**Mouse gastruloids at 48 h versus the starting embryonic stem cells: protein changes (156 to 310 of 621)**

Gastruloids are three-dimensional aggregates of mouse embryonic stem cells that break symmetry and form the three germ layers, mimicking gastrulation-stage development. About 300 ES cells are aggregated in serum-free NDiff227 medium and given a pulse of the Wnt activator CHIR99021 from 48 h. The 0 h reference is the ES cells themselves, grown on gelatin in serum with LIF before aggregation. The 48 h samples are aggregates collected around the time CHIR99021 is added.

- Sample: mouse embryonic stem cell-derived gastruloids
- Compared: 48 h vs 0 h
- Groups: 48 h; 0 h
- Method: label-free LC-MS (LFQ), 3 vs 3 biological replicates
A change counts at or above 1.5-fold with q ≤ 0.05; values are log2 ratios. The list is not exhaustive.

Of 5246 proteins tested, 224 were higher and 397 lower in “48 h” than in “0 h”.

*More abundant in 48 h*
Symbol	Name	Log2 fold change
Ugdh	UDP-glucose 6-dehydrogenase	+1.0
Cyp51a1	Lanosterol 14-alpha demethylase	+1.0
Mcrip1	Mapk-regulated corepressor-interacting protein 1	+1.0
Prdx4	Peroxiredoxin-4	+1.0
Pxdn	Peroxidasin homolog	+0.9
Bend3	BEN domain-containing protein 3	+0.9
Thy1	Thy-1 membrane glycoprotein	+0.9
Srp54	Signal recognition particle subunit SRP54	+0.9
Zfp36l2	mRNA decay activator protein ZFP36L2	+0.9
Pacsin3	Protein kinase C and casein kinase II substrate protein 3	+0.9
Plcd1	1-phosphatidylinositol 4,5-bisphosphate phosphodiesterase delta-1	+0.9
Tlcd1	TLC domain-containing protein 1	+0.9
Prkacb	cAMP-dependent protein kinase catalytic subunit beta	+0.9
Slc7a3	Cationic amino acid transporter 3	+0.9
Cenpc	Centromere protein C	+0.9
Gm35315	Predicted gene, 35315	+0.9
Rbm4	RNA-binding protein 4	+0.9
Ccdc85c	Coiled-coil domain-containing protein 85C	+0.9
Arhgap32	Rho GTPase-activating protein 32	+0.9
Akirin2	Akirin-2	+0.9
Hsd17b11	Estradiol 17-beta-dehydrogenase 11	+0.9
Yipf5	Protein YIPF5	+0.9
Prpf39	Pre-mRNA-processing factor 39	+0.9
Col18a1	Collagen alpha-1(XVIII) chain	+0.9
Sh3kbp1	SH3 domain-containing kinase-binding protein 1	+0.9
Tnrc6c	Trinucleotide repeat-containing gene 6C protein	+0.9
Pphln1	Periphilin-1	+0.9
Gstt2	Glutathione S-transferase theta-2	+0.9
Eif1	Eukaryotic translation initiation factor 1	+0.9
Timm21	Mitochondrial import inner membrane translocase subunit Tim21	+0.9
Hnrnpdl	Heterogeneous nuclear ribonucleoprotein D-like	+0.9
Rcbtb2	RCC1 and BTB domain-containing protein 2	+0.9
Pir	Pirin	+0.9
Acp2	Lysosomal acid phosphatase	+0.9
Gabpb2	GA-binding protein subunit beta-2	+0.9
Ppt1	Palmitoyl-protein thioesterase 1	+0.9
Zcchc3	Zinc finger CCHC domain-containing protein 3	+0.9
Acat2	Acetyl-CoA acetyltransferase, cytosolic	+0.9
Taf7	Transcription initiation factor TFIID subunit 7	+0.8
Suv39h1	Histone-lysine N-methyltransferase SUV39H1	+0.8
Cep97	Centrosomal protein of 97 kDa	+0.8
Rbpms2	RNA-binding protein with multiple splicing 2	+0.8
Ftl1	Ferritin light chain 1	+0.8
Rpl22l1	Ribosomal protein eL22-like 1	+0.8
Lsr	Lipolysis-stimulated lipoprotein receptor	+0.8
Gpt2	Alanine aminotransferase 2	+0.8
Stk39	STE20/SPS1-related proline-alanine-rich protein kinase	+0.8
Smarca1	SWI/SNF-related matrix-associated actin-dependent regulator of chromatin subfamily A member 1	+0.8
Dnajc24	DnaJ homolog subfamily C member 24	+0.8
Znf207	BUB3-interacting and GLEBS motif-containing protein ZNF207	+0.8
Ptov1	Prostate tumor-overexpressed gene 1 protein homolog	+0.8
Pcyt2	Ethanolamine-phosphate cytidylyltransferase	+0.8
Cat	Catalase	+0.8
Ttc21b	Tetratricopeptide repeat protein 21B	+0.8
Pgd	6-phosphogluconate dehydrogenase, decarboxylating	+0.8
Znf326	DBIRD complex subunit ZNF326	+0.8
Ewsr1	RNA-binding protein EWS	+0.8
Rps29	Small ribosomal subunit protein uS14	+0.8
Prkar1a	cAMP-dependent protein kinase type I-alpha regulatory subunit	+0.8
Mrpl41	Large ribosomal subunit protein mL41	+0.8
Gusb	Beta-glucuronidase	+0.8
Hsd17b12	Very-long-chain 3-oxoacyl-CoA reductase	+0.8
Tpp1	Tripeptidyl-peptidase 1	+0.8
Mvk	Mevalonate kinase	+0.8
Snrpb/Snrpn	Small nuclear ribonucleoprotein-associated protein B	+0.8
Elmo1	Engulfment and cell motility protein 1	+0.8
Pipox	Peroxisomal sarcosine oxidase	+0.8
Hmgb3	High mobility group protein B3	+0.8
Srp14	Signal recognition particle 14 kDa protein	+0.8
Ypel5	Protein yippee-like 5	+0.8
Uhrf1	E3 ubiquitin-protein ligase UHRF1	+0.8
Znf280c	Zinc finger protein 280C	+0.7
Lss	Lanosterol synthase	+0.7
Gclm	Glutamate--cysteine ligase regulatory subunit	+0.7
Rraga	Ras-related GTP-binding protein A	+0.7
Ina	Alpha-internexin	+0.7
Tfe3	Transcription factor E3	+0.7

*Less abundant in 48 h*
Symbol	Name	Log2 fold change
Setd6	N-lysine methyltransferase SETD6	-1.5
Tapbp	Tapasin	-1.5
Ephx1	Epoxide hydrolase 1	-1.5
Psmb8	Proteasome subunit beta type-8	-1.5
Ajuba	LIM domain-containing protein ajuba	-1.5
S100a11	Protein S100-A11	-1.5
Pawr	PRKC apoptosis WT1 regulator protein	-1.5
Dsp	Desmoplakin	-1.5
Actc1/Actg2/Acta2	Actin, alpha cardiac muscle 1	-1.5
Rnf213	E3 ubiquitin-protein ligase RNF213	-1.4
Grpel2	GrpE protein homolog 2, mitochondrial	-1.4
Slc4a7	Anion exchange protein	-1.4
Rbms1	RNA-binding motif, single-stranded-interacting protein 1	-1.4
Cep55	Centrosomal protein of 55 kDa	-1.4
Tead1	Transcriptional enhancer factor TEF-1	-1.4
Flnc	Filamin-C	-1.4
Gne	Bifunctional UDP-N-acetylglucosamine 2-epimerase/N-acetylmannosamine kinase	-1.4
Smtn	Smoothelin	-1.4
Plekhf2	Pleckstrin homology domain-containing family F member 2	-1.4
Nfatc2ip	NFATC2-interacting protein	-1.4
Anln	Anillin	-1.4
Tagln2	Transgelin-2	-1.4
Slc44a1	Choline transporter-like protein 1	-1.3
Plec	Plectin	-1.3
Ireb2	Iron-responsive element-binding protein 2	-1.3
Pkn1	Serine/threonine-protein kinase N1	-1.3
Arap1	Arf-GAP with Rho-GAP domain, ANK repeat and PH domain-containing protein 1	-1.3
Praf2	PRA1 family protein 2	-1.3
Ehbp1	EH domain-binding protein 1	-1.3
Ak4	Adenylate kinase 4, mitochondrial	-1.3
Jup	Junction plakoglobin	-1.3
Fbxo2	F-box only protein 2	-1.3
Gng12	Guanine nucleotide-binding protein G(I)/G(S)/G(O) subunit gamma-12	-1.3
Piezo1	Piezo-type mechanosensitive ion channel component 1	-1.3
Eno3	Beta-enolase	-1.3
Ttc39b	Tetratricopeptide repeat protein 39B	-1.3
Pxn	Paxillin	-1.2
Dppa5a	Developmental pluripotency-associated protein 5A	-1.2
Ddah1	N(G),N(G)-dimethylarginine dimethylaminohydrolase 1	-1.2
Cycs	Cytochrome c, somatic	-1.2
Echdc2	Enoyl-CoA hydratase domain-containing protein 2, mitochondrial	-1.2
Esyt1	Extended synaptotagmin-1	-1.2
Klhl22	Kelch-like protein 22	-1.2
Zfp978	Zinc finger protein 978	-1.2
Pfkp	ATP-dependent 6-phosphofructokinase, platelet type	-1.2
Hspa1a/Hspa1b	Heat shock 70 kDa protein 1A	-1.2
Eif4a2	Eukaryotic initiation factor 4A-II	-1.2
Macroh2a1	Core histone macro-H2A.1	-1.2
P4ha1	Prolyl 4-hydroxylase subunit alpha-1	-1.2
H2-D1/H2-L	H-2 class I histocompatibility antigen, D-B alpha chain	-1.2
Kank2	KN motif and ankyrin repeat domain-containing protein 2	-1.2
Traf4	TNF receptor-associated factor 4	-1.2
Tcea3	Transcription elongation factor A protein 3	-1.2
Hus1	Checkpoint protein HUS1	-1.2
Lrrc57	Leucine-rich repeat-containing protein 57	-1.2
N4bp2	NEDD4-binding protein 2-like 2	-1.2
Ifi35	Interferon-induced 35 kDa protein homolog	-1.2
Ppp1r9b	Neurabin-2	-1.2
Mcam	Cell surface glycoprotein MUC18	-1.1
Fbp2	Fructose-1,6-bisphosphatase isozyme 2	-1.1
Hmga2	High mobility group protein HMGI-C	-1.1
Fblim1	Filamin-binding LIM protein 1	-1.1
Ddah2	Putative hydrolase DDAH2	-1.1
Txnip	Thioredoxin-interacting protein	-1.1
Sec61g	Protein transport protein Sec61 subunit gamma	-1.1
Actn1	Alpha-actinin-1	-1.1
Ada	Adenosine deaminase	-1.1
Tk1	Thymidine kinase, cytosolic	-1.1
Hmmr	Hyaluronan mediated motility receptor	-1.1
Klhl13	Kelch-like protein 13	-1.1
Palld	Palladin	-1.1
Cast	Calpastatin	-1.1
Ilk	Scaffold protein ILK	-1.1
Ifrd2	Interferon-related developmental regulator 2	-1.1
Rbm47	RNA-binding protein 47	-1.1
Mov10	Putative helicase MOV-10	-1.1
Rap2c	Ras-related protein Rap-2c	-1.1
Mtfr1l	Mitochondrial fission regulator 1-like	-1.1